Mycobacterium tuberculosis Rv2113 (Probable integral membrane protein) [O33248]

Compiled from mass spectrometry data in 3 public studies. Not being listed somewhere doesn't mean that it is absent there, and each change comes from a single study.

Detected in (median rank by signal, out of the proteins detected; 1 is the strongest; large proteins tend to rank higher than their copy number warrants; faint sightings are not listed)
- cultured cells	no. 1200 of 2600 (3 studies, 360 to 1600)

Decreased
- Mycobacterium tuberculosis H37Rv cultured in Middlebrook 7H9 broth; DETA/NO (20 h) vs untreated: 1.8-fold (n=3)
- cell lysate of Mycobacterium tuberculosis clinical isolate S169 cultures; acid stress pH 4.5 vs pH 6.5: 1.9-fold (n=3)